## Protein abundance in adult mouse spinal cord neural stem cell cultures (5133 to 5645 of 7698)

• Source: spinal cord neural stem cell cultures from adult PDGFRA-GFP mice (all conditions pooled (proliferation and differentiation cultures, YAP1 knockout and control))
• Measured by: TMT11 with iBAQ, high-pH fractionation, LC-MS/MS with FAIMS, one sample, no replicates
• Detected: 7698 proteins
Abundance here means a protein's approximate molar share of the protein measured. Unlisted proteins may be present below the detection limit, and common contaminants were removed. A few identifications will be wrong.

5133. Rnf213 [E9Q555]  3.3 ppm
5134. Plekhg2 [Q6KAU7]  3.3 ppm
5135. Sntb1 [Q99L88]  3.2 ppm
5136. Nup188 [Q6ZQH8]  3.2 ppm
5137. Zfp944 [E9PUS4]  3.2 ppm
5138. Fcgrt [Q61559]  3.2 ppm
5139. Dbx2 [F8VQH7]  3.2 ppm
5140. Cog2 [Q921L5]  3.2 ppm
5141. Oplah [Q8K010]  3.2 ppm
5142. Afap1 [Q80YS6]  3.2 ppm
5143. Neil1 [Q8K4Q6]  3.2 ppm
5144. Tbc1d20 [Q9D9I4]  3.2 ppm
5145. Brap [Q99MP8]  3.2 ppm
5146. Tmod1 [P49813]  3.2 ppm
5147. Kptn [Q8VCX6]  3.2 ppm
5148. Pum2 [Q80U58]  3.2 ppm
5149. Pdpr [Q7TSQ8]  3.2 ppm
5150. Supt7l [Q9CZV5]  3.2 ppm
5151. Smtn [Q921U8]  3.2 ppm
5152. Diaph2 [O70566]  3.2 ppm
5153. Wdr89 [Q9D0R9]  3.2 ppm
5154. Rras2 [P62071]  3.2 ppm
5155. Tbc1d12 [Q6A039]  3.2 ppm
5156. Tlk1 [Q8C0V0]  3.2 ppm
5157. Stk16 [O88697]  3.2 ppm
5158. Mgst3 [Q9CPU4]  3.2 ppm
5159. Dzip3 [Q7TPV2]  3.2 ppm
5160. Stx17 [Q9D0I4]  3.2 ppm
5161. Pias1 [O88907]  3.2 ppm
5162. Fndc3a [Q8BX90]  3.2 ppm
5163. Scai [Q8C8N2]  3.2 ppm
5164. Ankzf1 [Q80UU1]  3.2 ppm
5165. Cacng8 [Q8VHW2]  3.2 ppm
5166. Smyd2 [Q8R5A0]  3.2 ppm
5167. Cpap [Q569L8]  3.2 ppm
5168. Thy1 [P01831]  3.2 ppm
5169. Them6 [Q80ZW2]  3.2 ppm
5170. Ncor1 [Q60974]  3.2 ppm
5171. Anapc10 [Q8K2H6]  3.2 ppm
5172. Serpinb6 [Q60854]  3.1 ppm
5173. Kiaa0319l [Q8K135]  3.1 ppm
5174. Fastkd5 [Q7TMV3]  3.1 ppm
5175. Q80WR5 UPF0688 protein C1orf174 homolog  3.1 ppm
5176. Cdca3 [Q99M54]  3.1 ppm
5177. Gemin2 [Q9CQQ4]  3.1 ppm
5178. Aatf [Q9JKX4]  3.1 ppm
5179. Gla [P51569]  3.1 ppm
5180. Ano8 [Q6PB70]  3.1 ppm
5181. Fbxw8 [Q8BIA4]  3.1 ppm
5182. Hgh1 [Q8C3I8]  3.1 ppm
5183. Rft1 [Q8C3B8]  3.1 ppm
5184. Manba [Q8K2I4]  3.1 ppm
5185. Ttc39c [Q8VE09]  3.1 ppm
5186. Btaf1 [E9QAE3]  3.1 ppm
5187. Macrod1 [Q922B1]  3.1 ppm
5188. Rnf25 [Q9QZR0]  3.1 ppm
5189. Tstd3 [Q9D0B5]  3.1 ppm
5190. Kif3b [Q61771]  3.1 ppm
5191. Fbxo4 [Q8CHQ0]  3.1 ppm
5192. Heatr5b [Q8C547]  3.1 ppm
5193. Spire1 [Q52KF3]  3.1 ppm
5194. Glcci1 [Q8K3I9]  3.1 ppm
5195. Wdr20 [Q9D5R2]  3.1 ppm
5196. Mplkip [Q9D011]  3.1 ppm
5197. Pgs1 [Q8BHF7]  3.1 ppm
5198. Fam20b [Q8VCS3]  3.1 ppm
5199. Dazap1 [Q9JII5]  3.1 ppm
5200. Ubac1 [Q8VDI7]  3.1 ppm
5201. Ina [P46660]  3.1 ppm
5202. Ngef [Q8CHT1]  3.1 ppm
5203. Cbs [Q91WT9]  3.1 ppm
5204. Melk [Q61846]  3.1 ppm
5205. Dnajc25 [A2ALW5]  3.1 ppm
5206. Stx2 [Q00262]  3.1 ppm
5207. Wfs1 [P56695]  3.1 ppm
5208. Ccdc86 [Q9JJ89]  3.1 ppm
5209. Rchy1 [Q9CR50]  3.1 ppm
5210. Q8VE95 UPF0598 protein C8orf82 homolog  3.1 ppm
5211. Tmub2 [Q3V209]  3.1 ppm
5212. Glmn [Q8BZM1]  3.1 ppm
5213. Itprid2 [Q922B9]  3.1 ppm
5214. Sash1 [P59808]  3.1 ppm
5215. Evi5l [H3BKQ3]  3.1 ppm
5216. Cinp [Q9D0V8]  3.1 ppm
5217. Gde1 [Q9JL56]  3.1 ppm
5218. Mtif3 [Q9CZD5]  3.1 ppm
5219. Shcbp1 [Q9Z179]  3.1 ppm
5220. Fbh1 [Q8K2I9]  3.1 ppm
5221. Tbcel [Q8C5W3]  3 ppm
5222. Aars2 [Q14CH7]  3 ppm
5223. Npc1l1 [Q6T3U4]  3 ppm
5224. Dusp12 [Q9D0T2]  3 ppm
5225. Fam76a [Q922G2]  3 ppm
5226. Phka2 [Q8BWJ3]  3 ppm
5227. Cert1 [Q9EQG9]  3 ppm
5228. Tacc2 [Q9JJG0]  3 ppm
5229. Cwc25 [Q9DBF7]  3 ppm
5230. Alpl [P09242]  3 ppm
5231. Ercc2 [O08811]  3 ppm
5232. Sco2 [Q8VCL2]  3 ppm
5233. Rtkn2 [Q14B46]  3 ppm
5234. Cemip2 [Q5FWI3]  3 ppm
5235. Pcdhgb6 [Q91XX4]  3 ppm
5236. Phf10 [Q9D8M7]  3 ppm
5237. Atrn [Q9WU60]  3 ppm
5238. Alg11 [Q3TZM9]  3 ppm
5239. Nsl1 [Q8K305]  3 ppm
5240. Dpcd [Q8BPA8]  3 ppm
5241. Sbno1 [Q689Z5]  3 ppm
5242. Wasf3 [Q8VHI6]  3 ppm
5243. Uprt [B1AVZ0]  3 ppm
5244. Zer1 [Q80ZJ6]  3 ppm
5245. Atm [Q62388]  3 ppm
5246. Tpbg [Q9Z0L0]  3 ppm
5247. Wdr91 [Q7TMQ7]  3 ppm
5248. Nsun5 [Q8K4F6]  3 ppm
5249. Nudt13 [Q8JZU0]  3 ppm
5250. Eef1akmt2 [Q9D853]  3 ppm
5251. Fbxo42 [Q6PDJ6]  3 ppm
5252. Rpp21 [Q8R040]  3 ppm
5253. Med14 [A2ABV5]  3 ppm
5254. Pole2 [O54956]  3 ppm
5255. Ccser2 [Q3UHI0]  3 ppm
5256. Med13 [Q5SWW4]  3 ppm
5257. Cybc1 [Q3TYS2]  3 ppm
5258. Col11a1 [Q61245]  3 ppm
5259. Gstcd [Q5RL51]  3 ppm
5260. Mthfsl [L7N466]  3 ppm
5261. Pex6 [Q99LC9]  3 ppm
5262. Trp53i11 [Q4QQM4]  2.9 ppm
5263. Pigx [Q99LV7]  2.9 ppm
5264. Dgki [D3YWQ0]  2.9 ppm
5265. Spats2 [Q8K1N4]  2.9 ppm
5266. Igsf8 [Q8R366]  2.9 ppm
5267. Mamld1 [P0C6A2]  2.9 ppm
5268. Znf462 [B1AWL2]  2.9 ppm
5269. Ttyh2 [Q3TH73]  2.9 ppm
5270. Yeats4 [Q9CR11]  2.9 ppm
5271. Phldb1 [Q6PDH0]  2.9 ppm
5272. Slc25a19 [Q9DAM5]  2.9 ppm
5273. Tmem223 [Q9CQE2]  2.9 ppm
5274. Mmtag2 [Q99LX5]  2.9 ppm
5275. Selenbp1/Selenbp2 [P17563]  2.9 ppm
5276. Nuf2 [Q99P69]  2.9 ppm
5277. Krit1 [Q6S5J6]  2.9 ppm
5278. Rbm34 [Q8C5L7]  2.9 ppm
5279. Nudt1 [P53368]  2.9 ppm
5280. Eif2d [Q61211]  2.9 ppm
5281. Pi4kb [Q8BKC8]  2.9 ppm
5282. Ripk1 [Q60855]  2.9 ppm
5283. Kdm2a [P59997]  2.9 ppm
5284. Cdkn2a [Q64364]  2.9 ppm
5285. Ezh2 [Q61188]  2.9 ppm
5286. Appbp2 [Q9DAX9]  2.9 ppm
5287. Cadm1 [Q8R5M8]  2.9 ppm
5288. Ankrd13a [Q80UP5]  2.9 ppm
5289. Limch1 [Q3UH68]  2.9 ppm
5290. Kctd10 [Q922M3]  2.9 ppm
5291. Dmwd [Q08274]  2.9 ppm
5292. Dpp6 [Q9Z218]  2.9 ppm
5293. Traf7 [Q922B6]  2.9 ppm
5294. Stau2 [Q8CJ67]  2.9 ppm
5295. Cpeb2/Cpeb3 [Q812E0]  2.9 ppm
5296. Nrxn2 [E9Q7X7]  2.8 ppm
5297. Myo9b [Q9QY06]  2.8 ppm
5298. Slc9a6 [A1L3P4]  2.8 ppm
5299. Fam114a1 [Q9D281]  2.8 ppm
5300. Sox5 [P35710]  2.8 ppm
5301. Kif21b [Q9QXL1]  2.8 ppm
5302. Lsm12 [Q9D0R8]  2.8 ppm
5303. Ercc3 [P49135]  2.8 ppm
5304. Ccdc102a [Q3TMW1]  2.8 ppm
5305. Csnk1d [Q9DC28]  2.8 ppm
5306. Nipbl [Q6KCD5]  2.8 ppm
5307. Spty2d1 [Q68FG3]  2.8 ppm
5308. Dus3l [Q91XI1]  2.8 ppm
5309. Zfp383 [A0A087WRR7]  2.8 ppm
5310. Lmo4 [P61969]  2.8 ppm
5311. Cpsf4 [Q8BQZ5]  2.8 ppm
5312. Wdr55 [Q9CX97]  2.8 ppm
5313. Aox1 [O54754]  2.8 ppm
5314. Dctpp1 [Q9QY93]  2.8 ppm
5315. Plxna1 [P70206]  2.8 ppm
5316. Nipsnap3b [Q9CQE1]  2.8 ppm
5317. Vps51 [Q3UVL4]  2.8 ppm
5318. Golgb1 [E9PVZ8]  2.8 ppm
5319. Sybu [Q8BHS8]  2.8 ppm
5320. Ankh [Q9JHZ2]  2.8 ppm
5321. Fcf1 [Q9CTH6]  2.8 ppm
5322. Kctd20 [Q8CDD8]  2.8 ppm
5323. Cdkal1 [Q91WE6]  2.8 ppm
5324. Abl2 [Q4JIM5]  2.8 ppm
5325. Traf6 [P70196]  2.8 ppm
5326. Kri1 [Q8VDQ9]  2.8 ppm
5327. Foxp4 [Q9DBY0]  2.8 ppm
5328. Hjurp [Q6PG16]  2.8 ppm
5329. L2hgdh [Q91YP0]  2.8 ppm
5330. Stat5b/Stat5a [P42232]  2.8 ppm
5331. Rlim [Q9WTV7]  2.8 ppm
5332. Oxsm [Q9D404]  2.8 ppm
5333. Trim16 [Q99PP9]  2.8 ppm
5334. Papss2 [O88428]  2.8 ppm
5335. Kif20b [Q80WE4]  2.8 ppm
5336. Kif20a [P97329]  2.7 ppm
5337. Pafah2 [Q8VDG7]  2.7 ppm
5338. Dnajc15 [Q78YY6]  2.7 ppm
5339. Tbck [Q8BM85]  2.7 ppm
5340. Mtr [A6H5Y3]  2.7 ppm
5341. Entpd6 [Q3U0P5]  2.7 ppm
5342. Hscb [Q8K3A0]  2.7 ppm
5343. Cryl1 [Q99KP3]  2.7 ppm
5344. Dhx35 [A2ACQ1]  2.7 ppm
5345. Inpp4b [Q6P1Y8]  2.7 ppm
5346. Scap [Q6GQT6]  2.7 ppm
5347. Usf2 [Q64705]  2.7 ppm
5348. Ess2 [O70279]  2.7 ppm
5349. Cdc20 [Q9JJ66]  2.7 ppm
5350. Fdx1 [P46656]  2.7 ppm
5351. Trim2 [Q9ESN6]  2.7 ppm
5352. Tle2 [Q9WVB2]  2.7 ppm
5353. Taf6 [Q62311]  2.7 ppm
5354. Gmeb2 [P58929]  2.7 ppm
5355. Serf1 [O88892]  2.7 ppm
5356. Mtmr12 [Q80TA6]  2.7 ppm
5357. Aqr [Q8CFQ3]  2.7 ppm
5358. Tnip1 [Q9WUU8]  2.7 ppm
5359. Pdcd2l [Q8C5N5]  2.7 ppm
5360. Atg16l1 [Q8C0J2]  2.7 ppm
5361. Nadk [P58058]  2.7 ppm
5362. Hmbox1 [Q8BJA3]  2.7 ppm
5363. Snap91 [Q61548]  2.7 ppm
5364. Dmxl1 [Q6PNC0]  2.7 ppm
5365. Ppp6r2 [Q8R3Q2]  2.7 ppm
5366. Dpy19l1 [A6X919]  2.7 ppm
5367. Cdk8 [Q8R3L8]  2.7 ppm
5368. Foxred2 [Q3USW5]  2.7 ppm
5369. Dync2i1 [Q8C761]  2.7 ppm
5370. Pacs2 [Q3V3Q7]  2.7 ppm
5371. Rgl2 [Q61193]  2.6 ppm
5372. Tubgcp4 [Q9D4F8]  2.6 ppm
5373. Drosha [Q5HZJ0]  2.6 ppm
5374. Mgat1 [P27808]  2.6 ppm
5375. Mtco1 [P00397]  2.6 ppm
5376. Tbc1d8b [A3KGB4]  2.6 ppm
5377. Bcas3 [Q8CCN5]  2.6 ppm
5378. Mrpl10 [Q3TBW2]  2.6 ppm
5379. Rmnd5a [Q80YQ8]  2.6 ppm
5380. Arhgef18 [Q6P9R4]  2.6 ppm
5381. Sik3 [Q6P4S6]  2.6 ppm
5382. Tpcn1 [Q9EQJ0]  2.6 ppm
5383. Man1a2 [P39098]  2.6 ppm
5384. Zbed3 [Q9D0L1]  2.6 ppm
5385. Nme6 [O88425]  2.6 ppm
5386. Strada [Q3UUJ4]  2.6 ppm
5387. Nhsl1 [Q8CAF4]  2.6 ppm
5388. Rhbdf1 [Q6PIX5]  2.6 ppm
5389. Nol12 [Q8BG17]  2.6 ppm
5390. Rtf2 [Q99K95]  2.6 ppm
5391. Sema6d [Q76KF0]  2.6 ppm
5392. Slc4a1ap [E9PX68]  2.6 ppm
5393. Nkap [Q9D0F4]  2.6 ppm
5394. Amz2 [Q400C8]  2.6 ppm
5395. Phf8 [Q80TJ7]  2.6 ppm
5396. Twnk [Q8CIW5]  2.6 ppm
5397. Cox10 [Q8CFY5]  2.6 ppm
5398. Prodh [Q9WU79]  2.6 ppm
5399. Ncoa2 [Q61026]  2.6 ppm
5400. Mbd2 [Q9Z2E1]  2.6 ppm
5401. Map2k2 [Q63932]  2.6 ppm
5402. Klhl13 [Q80TF4]  2.6 ppm
5403. Efnb1 [P52795]  2.6 ppm
5404. Lrrc58 [Q3UGP9]  2.6 ppm
5405. Med7 [Q9CZB6]  2.6 ppm
5406. Mis18a [Q9CZJ6]  2.5 ppm
5407. Mettl17 [Q3U2U7]  2.5 ppm
5408. Fstl1 [Q62356]  2.5 ppm
5409. Fcsk [Q7TMC8]  2.5 ppm
5410. Pikfyve [Q9Z1T6]  2.5 ppm
5411. Prkd3 [Q8K1Y2]  2.5 ppm
5412. Akap13 [E9Q394]  2.5 ppm
5413. Marchf6 [Q6ZQ89]  2.5 ppm
5414. Fam118a [Q91YN1]  2.5 ppm
5415. Pdlim1 [O70400]  2.5 ppm
5416. Nos1ap [Q9D3A8]  2.5 ppm
5417. Trafd1 [Q3UDK1]  2.5 ppm
5418. Asnsd1 [Q8BFS9]  2.5 ppm
5419. Pigg [D3Z3Y1]  2.5 ppm
5420. Slc11a2 [P49282]  2.5 ppm
5421. Fer [P70451]  2.5 ppm
5422. Alkbh6 [Q8K2U2]  2.5 ppm
5423. Gtf2h3 [Q8VD76]  2.5 ppm
5424. Psen1 [P49769]  2.5 ppm
5425. Ptgfrn [Q9WV91]  2.5 ppm
5426. Wdfy3 [Q6VNB8]  2.5 ppm
5427. Dmd [P11531]  2.5 ppm
5428. Dnal1 [Q05A62]  2.5 ppm
5429. Phkg1 [P07934]  2.5 ppm
5430. Ddx3y [Q62095]  2.5 ppm
5431. Secisbp2 [Q3U1C4]  2.5 ppm
5432. Rsbn1 [Q80T69]  2.5 ppm
5433. Mcts2 [Q9CQ21]  2.5 ppm
5434. Alg9 [Q8VDI9]  2.5 ppm
5435. Ptprg [Q05909]  2.5 ppm
5436. Cfap298 [Q8BL95]  2.5 ppm
5437. Ptdss1 [Q99LH2]  2.5 ppm
5438. Lrrc8c [Q8R502]  2.5 ppm
5439. Rps6kb2 [Q9Z1M4]  2.5 ppm
5440. Pomk [Q3TUA9]  2.5 ppm
5441. Zdhhc13 [Q9CWU2]  2.5 ppm
5442. Rprd2 [Q6NXI6]  2.5 ppm
5443. Mios [Q8VE19]  2.5 ppm
5444. Mtrfr [Q80VP5]  2.5 ppm
5445. Paxbp1 [P58501]  2.5 ppm
5446. Akt3 [Q9WUA6]  2.5 ppm
5447. Sirt3 [Q8R104]  2.5 ppm
5448. Trappc9 [Q3U0M1]  2.5 ppm
5449. Aftph [Q80WT5]  2.5 ppm
5450. Myo1c [Q9WTI7]  2.5 ppm
5451. Actr8 [Q8R2S9]  2.5 ppm
5452. Alas1 [Q8VC19]  2.5 ppm
5453. Saysd1 [Q8K190]  2.5 ppm
5454. Ubash3b [Q8BGG7]  2.5 ppm
5455. Tradd [Q3U0V2]  2.5 ppm
5456. Chek1 [O35280]  2.5 ppm
5457. Heatr5a [Q5PRF0]  2.5 ppm
5458. Mpp2 [Q9WV34]  2.5 ppm
5459. Vars2 [Q3U2A8]  2.5 ppm
5460. Armcx2 [Q6A058]  2.5 ppm
5461. Slc66a3 [Q8C6U2]  2.5 ppm
5462. Mtx3 [D3YTP3]  2.5 ppm
5463. Jak1 [P52332]  2.4 ppm
5464. Cuedc1 [Q8R3V6]  2.4 ppm
5465. Mink1 [Q9JM52]  2.4 ppm
5466. Obsl1 [D3YYU8]  2.4 ppm
5467. Gdap1 [O88741]  2.4 ppm
5468. Mphosph8 [Q3TYA6]  2.4 ppm
5469. Pgm5 [Q8BZF8]  2.4 ppm
5470. Tdrd7 [Q8K1H1]  2.4 ppm
5471. Pcdh1 [Q8CFX3]  2.4 ppm
5472. Klf13 [Q9JJZ6]  2.4 ppm
5473. Klhdc10 [Q6PAR0]  2.4 ppm
5474. Arhgef4 [Q7TNR9]  2.4 ppm
5475. Ube2t [Q9CQ37]  2.4 ppm
5476. Ciao3 [Q7TMW6]  2.4 ppm
5477. Serinc1 [Q9QZI8]  2.4 ppm
5478. Noa1 [Q9JJG9]  2.4 ppm
5479. Tsc2 [Q61037]  2.4 ppm
5480. Etv6 [P97360]  2.4 ppm
5481. Zfp266 [E9Q2S7]  2.4 ppm
5482. Spag7 [Q7TNE3]  2.4 ppm
5483. Optn [Q8K3K8]  2.4 ppm
5484. Mul1 [Q8VCM5]  2.4 ppm
5485. Gfod2 [Q9CYH5]  2.4 ppm
5486. C1qtnf6 [Q6IR41]  2.4 ppm
5487. Psmc3ip [O35047]  2.4 ppm
5488. Dgkz [Q80UP3]  2.4 ppm
5489. Ddi2 [A2ADY9]  2.4 ppm
5490. Ufsp1 [Q9CZP0]  2.4 ppm
5491. Ctdp1 [Q7TSG2]  2.4 ppm
5492. Sh3bp4 [Q921I6]  2.4 ppm
5493. Rbm19 [Q8R3C6]  2.4 ppm
5494. Eif4ebp2 [P70445]  2.4 ppm
5495. Cxxc5 [Q91WA4]  2.4 ppm
5496. Pex13 [Q9D0K1]  2.4 ppm
5497. Dolk [Q8R2Y3]  2.4 ppm
5498. Cyb5r4 [Q3TDX8]  2.4 ppm
5499. Rwdd2b [Q99M03]  2.4 ppm
5500. Plcl1 [Q3USB7]  2.4 ppm
5501. Klhl5 [Q6PFE1]  2.4 ppm
5502. Rpe [Q8VEE0]  2.4 ppm
5503. Pex16 [Q91XC9]  2.4 ppm
5504. Nsg2 [P47759]  2.4 ppm
5505. Eif4enif1 [Q9EST3]  2.4 ppm
5506. Pomp [Q9CQT5]  2.3 ppm
5507. Pik3c3 [Q6PF93]  2.3 ppm
5508. Znf687 [Q9D2D7]  2.3 ppm
5509. R3hdm1 [E9Q9Q2]  2.3 ppm
5510. Rrp9 [Q91WM3]  2.3 ppm
5511. Ranbp10 [Q6VN19]  2.3 ppm
5512. Bfar [Q8R079]  2.3 ppm
5513. Ttc19 [Q8CC21]  2.3 ppm
5514. Rab3ip [Q68EF0]  2.3 ppm
5515. Gls [D3Z7P3]  2.3 ppm
5516. Scyl2 [Q8CFE4]  2.3 ppm
5517. Arl4c [P61208]  2.3 ppm
5518. Gpam [Q61586]  2.3 ppm
5519. Gba2 [Q69ZF3]  2.3 ppm
5520. Gjc3 [Q921C1]  2.3 ppm
5521. Gpn2 [Q8VEJ1]  2.3 ppm
5522. Nudt14 [Q9D142]  2.3 ppm
5523. Akap10 [O88845]  2.3 ppm
5524. Qser1 [A0A338P6K9]  2.3 ppm
5525. Arap1 [Q4LDD4]  2.3 ppm
5526. Lsm11 [Q8BUV6]  2.3 ppm
5527. Srbd1 [Q497V5]  2.3 ppm
5528. Mbip [Q99LQ1]  2.3 ppm
5529. Antxr2 [Q6DFX2]  2.3 ppm
5530. Zbtb12 [Q9Z150]  2.3 ppm
5531. Fancd2 [Q80V62]  2.3 ppm
5532. Ccdc174 [Q3U155]  2.3 ppm
5533. Arid1b [E9Q4N7]  2.3 ppm
5534. Tmem94 [Q7TSH8]  2.3 ppm
5535. Gpr89 [Q8BS95]  2.3 ppm
5536. Sigmar1 [O55242]  2.3 ppm
5537. Znf148 [Q61624]  2.3 ppm
5538. Tpst1 [O70281]  2.3 ppm
5539. Cyth1/Cyth3 [Q9QX11]  2.3 ppm
5540. Usp11 [Q99K46]  2.3 ppm
5541. Rbm33 [Q9CXK9]  2.3 ppm
5542. Efhd1 [Q9D4J1]  2.3 ppm
5543. Gtf2h2 [Q9JIB4]  2.3 ppm
5544. Cdan1 [Q8CC12]  2.3 ppm
5545. Mapkap1 [Q8BKH7]  2.3 ppm
5546. Plppr1 [Q8BFZ2]  2.3 ppm
5547. Ankrd44 [B2RXR6]  2.3 ppm
5548. Abhd15 [Q5F2F2]  2.3 ppm
5549. Nfasc [Q810U3]  2.3 ppm
5550. Dync2h1 [Q45VK7]  2.3 ppm
5551. Tram2 [Q924Z5]  2.3 ppm
5552. Pias4 [Q9JM05]  2.3 ppm
5553. Dcaf5 [Q80T85]  2.3 ppm
5554. Phlpp1 [Q8CHE4]  2.3 ppm
5555. Gramd4 [Q8CB44]  2.3 ppm
5556. Polg [P54099]  2.3 ppm
5557. Setd6 [Q9CWY3]  2.3 ppm
5558. Snx15 [Q91WE1]  2.3 ppm
5559. Ddx24 [Q9ESV0]  2.3 ppm
5560. Slc27a6 [E9Q9W4]  2.3 ppm
5561. Nxn [P97346]  2.3 ppm
5562. Cptp [Q8BS40]  2.3 ppm
5563. Capn5 [O08688]  2.3 ppm
5564. Ttc3 [O88196]  2.3 ppm
5565. Sh2b1 [Q91ZM2]  2.3 ppm
5566. Cdkn1a [P39689]  2.3 ppm
5567. Ticrr [Q8BQ33]  2.3 ppm
5568. Cenpi [Q8K1K4]  2.3 ppm
5569. Pakap [O54931]  2.3 ppm
5570. Myo1e [E9Q634]  2.3 ppm
5571. Mapkapk5 [O54992]  2.3 ppm
5572. Tagln3 [Q9R1Q8]  2.3 ppm
5573. Dstyk [Q6XUX1]  2.2 ppm
5574. Ubap1 [Q8BH48]  2.2 ppm
5575. Tp53bp2 [Q8CG79]  2.2 ppm
5576. Gsdme [Q9Z2D3]  2.2 ppm
5577. Taf6l [Q8R2K4]  2.2 ppm
5578. Nckipsd [Q9ESJ4]  2.2 ppm
5579. Rspry1 [Q8BVR6]  2.2 ppm
5580. Znf609 [Q8BZ47]  2.2 ppm
5581. Sik2 [Q8CFH6]  2.2 ppm
5582. Tut4 [B2RX14]  2.2 ppm
5583. Mus81 [Q91ZJ0]  2.2 ppm
5584. Pms1 [Q8K119]  2.2 ppm
5585. Vrk3 [Q8K3G5]  2.2 ppm
5586. Ccdc137 [Q8R0K4]  2.2 ppm
5587. Samd4a [Q8CBY1]  2.2 ppm
5588. Wwox [Q91WL8]  2.2 ppm
5589. Fbxo3 [Q9DC63]  2.2 ppm
5590. Cavin3 [Q91VJ2]  2.2 ppm
5591. Zbtb45 [Q52KG4]  2.2 ppm
5592. Acot11 [Q8VHQ9]  2.2 ppm
5593. Fsd1 [Q7TPM6]  2.2 ppm
5594. Slc44a1 [Q6X893]  2.2 ppm
5595. Trip11 [E9Q512]  2.2 ppm
5596. Bnip3 [O55003]  2.2 ppm
5597. Sesn1 [P58006]  2.2 ppm
5598. Lmcd1 [Q8VEE1]  2.2 ppm
5599. Xpa [Q64267]  2.2 ppm
5600. Nek6 [Q9ES70]  2.2 ppm
5601. Ttll1 [Q91V51]  2.2 ppm
5602. Crbn [Q8C7D2]  2.2 ppm
5603. Egln1 [Q91YE3]  2.2 ppm
5604. Ifrd2 [Q9D8U0]  2.2 ppm
5605. Epb41l1 [Q9Z2H5]  2.2 ppm
5606. Tbc1d4 [Q8BYJ6]  2.2 ppm
5607. Smc6 [Q924W5]  2.2 ppm
5608. Cacul1 [Q8R0X2]  2.2 ppm
5609. Tmem181a [A0A338P7C9]  2.2 ppm
5610. Trio [Q0KL02]  2.2 ppm
5611. Rapgef4 [Q9EQZ6]  2.2 ppm
5612. Mthfd2l [D3YZG8]  2.2 ppm
5613. Pdzd11 [Q9CZG9]  2.2 ppm
5614. Ints4 [Q8CIM8]  2.2 ppm
5615. Ccndbp1 [Q3TVC7]  2.2 ppm
5616. Atxn3 [Q9CVD2]  2.2 ppm
5617. Tmbim1 [Q8BJZ3]  2.2 ppm
5618. Crtc3 [Q91X84]  2.2 ppm
5619. Dmac2l [Q9CRA7]  2.2 ppm
5620. Mfsd8 [Q8BH31]  2.2 ppm
5621. Nek1 [P51954]  2.2 ppm
5622. Kif23 [E9Q5G3]  2.2 ppm
5623. Rrp36 [Q3UFY0]  2.2 ppm
5624. Fam133b [Q9CVI2]  2.2 ppm
5625. Cdt1 [Q8R4E9]  2.2 ppm
5626. Smarcd1 [Q61466]  2.2 ppm
5627. Tbk1 [Q9WUN2]  2.1 ppm
5628. Eed [Q921E6]  2.1 ppm
5629. Srfbp1 [Q9CZ91]  2.1 ppm
5630. Chkb [O55229]  2.1 ppm
5631. Chst14 [Q80V53]  2.1 ppm
5632. Cep120 [Q7TSG1]  2.1 ppm
5633. Eln [P54320]  2.1 ppm
5634. Ddx55 [Q6ZPL9]  2.1 ppm
5635. Arhgef1 [Q61210]  2.1 ppm
5636. Ehd3 [Q9QXY6]  2.1 ppm
5637. Ubxn2b [Q0KL01]  2.1 ppm
5638. Homer2 [Q9QWW1]  2.1 ppm
5639. Klf3 [Q60980]  2.1 ppm
5640. Gdap1l1 [Q8VE33]  2.1 ppm
5641. Otulin [Q3UCV8]  2.1 ppm
5642. Smyd3 [Q9CWR2]  2.1 ppm
5643. Thnsl1 [Q8BH55]  2.1 ppm
5644. Adgrl2 [Q8JZZ7]  2.1 ppm
5645. Eml1 [Q05BC3]  2.1 ppm